# Tc00.1047053508209.140 protein disulfide-isomerase, Trypanosoma cruzi

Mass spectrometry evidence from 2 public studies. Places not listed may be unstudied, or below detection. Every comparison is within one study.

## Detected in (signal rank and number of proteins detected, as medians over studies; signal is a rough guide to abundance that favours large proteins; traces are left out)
amastigotes | no. 86 of 4700 (1 study)
trypomastigotes | no. 86 of 3400 (1 study)
epimastigotes | no. 150 of 7500 (1 study)
cultured cells | no. 800 of 1900 (1 study)